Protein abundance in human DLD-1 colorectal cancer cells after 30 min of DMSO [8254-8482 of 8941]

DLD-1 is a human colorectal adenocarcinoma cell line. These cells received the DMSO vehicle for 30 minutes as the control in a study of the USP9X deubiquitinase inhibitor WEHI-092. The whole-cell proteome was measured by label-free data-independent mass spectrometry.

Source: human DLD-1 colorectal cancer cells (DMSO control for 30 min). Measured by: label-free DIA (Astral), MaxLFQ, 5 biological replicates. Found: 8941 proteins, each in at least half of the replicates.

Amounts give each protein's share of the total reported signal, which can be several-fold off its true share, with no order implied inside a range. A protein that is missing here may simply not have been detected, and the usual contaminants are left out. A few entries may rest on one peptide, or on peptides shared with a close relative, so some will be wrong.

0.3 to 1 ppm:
- Protein ABHD15 (ABHD15)
- Prostatic acid phosphatase (ACP3)
- Actin, cytoplasmic 2 (ACTG1)
- Adhesion G-protein coupled receptor G6 (ADGRG6)
- Manganese-dependent ADP-ribose/CDP-alcohol diphosphatase (ADPRM)
- ALS2 C-terminal-like protein (ALS2CL)
- AMMECR1-like protein (AMMECR1L)
- Anaphase-promoting complex subunit 15 (ANAPC15)
- Angiopoietin-related protein 3 (ANGPTL3)
- Ankyrin repeat domain-containing protein 12 (ANKRD12)
- Ankyrin repeat domain-containing protein 13D (ANKRD13D)
- Rho GTPase-activating protein 26 (ARHGAP26)
- Rho guanine nucleotide exchange factor 39 (ARHGEF39)
- Arylsulfatase K (ARSK)
- Alpha-tubulin N-acetyltransferase 1 (ATAT1)
- V-type proton ATPase subunit C 2 (ATP6V1C2)
- Probable phospholipid-transporting ATPase IIA (ATP9A)
- Bromo adjacent homology domain-containing 1 protein (BAHD1)
- BMP and activin membrane-bound inhibitor homolog (BAMBI)
- BBSome complex member BBS4 (BBS4)
- Basic helix-loop-helix ARNT-like protein 1 (BMAL1)
- Protein aurora borealis (BORA)
- Breast cancer metastasis-suppressor 1-like protein (BRMS1L)
- F-box/WD repeat-containing protein 1A (BTRC)
- Uncharacterized protein C12orf60 (C12orf60)
- Protein C1orf43 (C1orf43)
- Uncharacterized protein C1orf53 (C1orf53)
- Uncharacterized protein C2orf72 (C2orf72)
- Renal cancer differentiation gene 1 protein (C4orf46)
- Calcium-dependent secretion activator 2 (CADPS2)
- Calpain-15 (CAPN15)
- Calcyphosin (CAPS)
- Coiled-coil domain-containing protein 120 (CCDC120)
- Coiled-coil domain-containing protein 14 (CCDC14)
- Centrosomal protein CCDC61 (CCDC61)
- Coiled-coil domain-containing protein 77 (CCDC77)
- Coiled-coil alpha-helical rod protein 1 (CCHCR1)
- G1/S-specific cyclin-D3 (CCND3)
- G1/S-specific cyclin-E2 (CCNE2)
- DNA replication factor Cdt1 (CDT1)
- Cilia- and flagella-associated protein 418 (CFAP418)
- Complement factor I (CFI)
- Dual specificity protein kinase CLK2 (CLK2)
- Nuclear envelope phosphatase-regulatory subunit 1 (CNEP1R1)
- Centriolin (CNTRL)
- Collagen alpha-1(XI) chain (COL11A1)
- E3 ubiquitin-protein ligase COP1 (COP1)
- Copine-7 (CPNE7)
- Carboxy-terminal domain RNA polymerase II polypeptide A small phosphatase 2 (CTDSP2)
- Collagen triple helix repeat-containing protein 1 (CTHRC1)
- DDB1- and CUL4-associated factor 15 (DCAF15)
- DNA damage-inducible transcript 3 protein (DDIT3)
- DNA damage-inducible transcript 4 protein (DDIT4)
- Differentially expressed in FDCP 8 homolog (DEF8)
- DEP domain-containing mTOR-interacting protein (DEPTOR)
- Dixin (DIXDC1)
- Cytoplasmic dynein 2 heavy chain 1 (DYNC2H1)
- Transcription factor E2F6 (E2F6)
- EEF1A lysine methyltransferase 4 (EEF1AKMT4)
- Early growth response protein 1 (EGR1)
- Eukaryotic translation initiation factor 4E type 3 (EIF4E3)
- ETS-related transcription factor Elf-3 (ELF3)
- Homeobox protein engrailed-2 (EN2)
- DNA excision repair protein ERCC-8 (ERCC8)
- Coagulation factor XIII A chain (F13A1)
- Proteinase-activated receptor 1 (F2R)
- Protein FAM219A (FAM219A)
- Protein FAM53C (FAM53C)
- Fas-activated serine/threonine kinase (FASTK)
- F-box only protein 42 (FBXO42)
- FYVE, RhoGEF and PH domain-containing protein 6 (FGD6)
- Forkhead box protein N2 (FOXN2)
- Gem-associated protein 7 (GEMIN7)
- Glucose-fructose oxidoreductase domain-containing protein 1 (GFOD1)
- G kinase-anchoring protein 1 (GKAP1)
- Glutathione S-transferase A1 (GSTA1/GSTA2)
- E3 ubiquitin-protein ligase HACE1 (HACE1)
- Headcase protein homolog (HECA)
- Heparan-alpha-glucosaminide N-acetyltransferase (HGSNAT)
- HLA class I histocompatibility antigen, alpha chain F (HLA-F)
- Hepatocyte nuclear factor 1-beta (HNF1B)
- Hepatocyte nuclear factor 4-gamma (HNF4G)
- Homeobox protein Hox-B13 (HOXB13)
- Homeobox protein Hox-B8 (HOXB8)
- Homologous recombination OB-fold protein (HROB)
- Hematopoietic SH2 domain-containing protein (HSH2D)
- Heat shock-related 70 kDa protein 2 (HSPA2)
- Serine protease HTRA1 (HTRA1)
- Probable gluconokinase (IDNK)
- Insulin-like growth factor-binding protein complex acid labile subunit (IGFALS)
- Interleukin-13 receptor subunit alpha-1 (IL13RA1)
- Interleukin-1 receptor accessory protein (IL1RAP)
- JmjC domain-containing protein 8 (JMJD8)
- Jerky protein homolog (JRK)
- Kazrin (KAZN)
- Kelch repeat and BTB domain-containing protein 8 (KBTBD8)
- ATP-sensitive inward rectifier potassium channel 8 (KCNJ8)
- BTB/POZ domain-containing protein KCTD14 (KCTD14)
- Lysine-specific demethylase 5B (KDM5B)
- E3 SUMO-protein ligase KIAA1586 (KIAA1586)
- Kelch-like protein 20 (KLHL20)
- Purine nucleoside phosphorylase LACC1 (LACC1)
- Lysosomal-associated transmembrane protein 4A (LAPTM4A)
- Xylosyl- and glucuronyltransferase LARGE2 (LARGE2)
- Volume-regulated anion channel subunit LRRC8B (LRRC8B)
- U7 snRNA-associated Sm-like protein LSm11 (LSM11)
- LysM and putative peptidoglycan-binding domain-containing protein 1 (LYSMD1)
- Macrophage immunometabolism regulator (MACIR)
- Glycoprotein endo-alpha-1,2-mannosidase (MANEA)
- Amine oxidase [flavin-containing] B (MAOB)
- MAP/microtubule affinity-regulating kinase 4 (MARK4)
- Muscleblind-like protein 3 (MBNL3)
- Membrane-bound transcription factor site-2 protease (MBTPS2)
- Multiple epidermal growth factor-like domains protein 8 (MEGF8)
- Multiple epidermal growth factor-like domains protein 9 (MEGF9)
- NEDD4-binding protein 3 (N4BP3)
- Protein NATD1 (NATD1)
- Palmitoleoyl-protein carboxylesterase NOTUM (NOTUM)
- Nephronectin (NPNT)
- Nuclear receptor-binding protein 2 (NRBP2)
- Neurexophilin-4 (NXPH4)
- Pantothenate kinase 1 (PANK1)
- Progestin and adipoQ receptor family member 3 (PAQR3)
- Protocadherin-12 (PCDH12)
- Protein-L-isoaspartate O-methyltransferase domain-containing protein 2 (PCMTD2)
- cGMP-dependent 3',5'-cyclic phosphodiesterase (PDE2A)
- Pancreas/duodenum homeobox protein 1 (PDX1)
- Period circadian protein homolog 1 (PER1)
- Peroxisome biogenesis factor 2 (PEX2)
- Peroxisomal targeting signal 2 receptor (PEX7)
- Post-GPI attachment to proteins factor 6 (PGAP6)
- N-acetylmuramoyl-L-alanine amidase (PGLYRP2)
- Paired mesoderm homeobox protein 2B (PHOX2B)
- E3 ubiquitin-protein ligase Praja-1 (PJA1)
- Protein phosphatase 1D (PPM1D)
- Protein phosphatase 1 regulatory subunit 16A (PPP1R16A)
- Serine/threonine-protein phosphatase 2A regulatory subunit B'' subunit gamma (PPP2R3C)
- cAMP-dependent protein kinase catalytic subunit PRKX (PRKX)
- Protein arginine N-methyltransferase 2 (PRMT2)
- Proline dehydrogenase 1, mitochondrial (PRODH)
- Proline/serine-rich coiled-coil protein 1 (PSRC1)
- Receptor-type tyrosine-protein phosphatase S (PTPRS)
- Ras-related protein Rab-19 (RAB19)
- Ras-related protein Rab-30 (RAB30)
- Ras-related protein Rab-38 (RAB38)
- DNA repair and recombination protein RAD54-like (RAD54L)
- RB-associated KRAB zinc finger protein (RBAK)
- Receptor expression-enhancing protein 1 (REEP1)
- Receptor expression-enhancing protein 2 (REEP2)
- Retroelement silencing factor 1 (RESF1)
- E3 ubiquitin-protein ligase RFWD3 (RFWD3)
- Rhomboid domain-containing protein 3 (RHBDD3)
- Rab-interacting lysosomal protein (RILP)
- E3 ubiquitin-protein ligase RNF115 (RNF115)
- E3 ubiquitin-protein ligase RNF216 (RNF216)
- E3 ubiquitin-protein ligase RNF6 (RNF6)
- Reticulon-2 (RTN2)
- Ribitol-5-phosphate xylosyltransferase 1 (RXYLT1)
- Somatomedin-B and thrombospondin type-1 domain-containing protein (SBSPON)
- SCAN domain-containing protein 1 (SCAND1)
- Scavenger receptor class A member 3 (SCARA3)
- Protein adenylyltransferase SelO, mitochondrial (SELENOO)
- Histone-lysine N-methyltransferase SETD1B (SETD1B)
- Histone-lysine N-methyltransferase SETD5 (SETD5)
- E3 ubiquitin-protein ligase SH3RF2 (SH3RF2)
- Serine/threonine-protein kinase SIK2 (SIK2)
- Spindle and kinetochore-associated protein 2 (SKA2)
- MFS-type transporter SLC18B1 (SLC18B1)
- Solute carrier family 23 member 2 (SLC23A2)
- Solute carrier family 25 member 35 (SLC25A35)
- Solute carrier family 26 member 6 (SLC26A6)
- CMP-sialic acid transporter (SLC35A1)
- Sodium-driven chloride bicarbonate exchanger (SLC4A10)
- Suppressor of cytokine signaling 2 (SOCS2)
- Suppressor of cytokine signaling 6 (SOCS6)
- Sperm acrosome-associated protein 9 (SPACA9)
- SPARC (SPARC)
- SPARC-like protein 1 (SPARCL1)
- Spermatogenesis-associated protein 2-like protein (SPATA2L)
- DNA repair-scaffolding protein (SPIDR)
- Spindlin-4 (SPIN4)
- Synaptotagmin-like protein 2 (SYTL2)
- Transcription initiation factor TFIID subunit 13 (TAF13)
- Transcription factor AP-2 gamma (TFAP2C)
- Transforming growth factor beta-3 proprotein (TGFB3)
- Transmembrane protein 44 (TMEM44)
- Mitochondrial import receptor subunit TOM40B (TOMM40L)
- Tubulin polymerization-promoting protein (TPPP)
- Trafficking kinesin-binding protein 2 (TRAK2)
- TPR and ankyrin repeat-containing protein 1 (TRANK1)
- Trafficking protein particle complex subunit 14 (TRAPPC14)
- tRNA (cytosine(38)-C(5))-methyltransferase (TRDMT1)
- E3 ubiquitin-protein ligase TRIM8 (TRIM8)
- tRNA wybutosine-synthesizing protein 2 homolog (TRMT12)
- Testis-specific Y-encoded-like protein 2 (TSPYL2)
- Tyrosine-protein kinase receptor TYRO3 (TYRO3)
- UBA-like domain-containing protein 2 (UBALD2)
- Ubiquitin carboxyl-terminal hydrolase 42 (USP42)
- von Willebrand factor A domain-containing protein 2 (VWA2)
- DNA repair protein XRCC2 (XRCC2)
- Y-box-binding protein 2 (YBX2)
- Zinc finger BED domain-containing protein 3 (ZBED3)
- Zinc finger and BTB domain-containing protein 8A (ZBTB8A)
- Zinc finger CCCH domain-containing protein 10 (ZC3H10)
- Zinc finger C4H2 domain-containing protein (ZC4H2)
- Palmitoyltransferase ZDHHC18 (ZDHHC18)
- Probable palmitoyltransferase ZDHHC24 (ZDHHC24)
- Zinc finger protein 64 (ZFP64)
- Zinc finger matrin-type protein 3 (ZMAT3)
- Zinc finger MYM-type protein 6 (ZMYM6)
- Zinc finger protein OZF (ZNF146)
- Zinc finger protein 362 (ZNF362)
- Zinc finger protein 410 (ZNF410)
- Zinc finger protein 414 (ZNF414)
- Zinc finger protein 417 (ZNF417)
- Zinc finger protein 430 (ZNF430)
- Zinc finger protein 445 (ZNF445)
- Zinc finger protein 446 (ZNF446)
- Zinc finger protein 551 (ZNF551)
- Zinc finger protein 600 (ZNF600)
- Zinc finger protein 608 (ZNF608)
- Zinc finger protein 627 (ZNF627)
- Zinc finger protein 646 (ZNF646)
- Zinc finger protein 776 (ZNF776)
- Zinc finger protein 8 (ZNF8)
- Zinc finger protein 823 (ZNF823)
- Zinc finger protein 865 (ZNF865)
- Zinc finger protein 92 (ZNF92)
- DNA annealing helicase and endonuclease ZRANB3 (ZRANB3)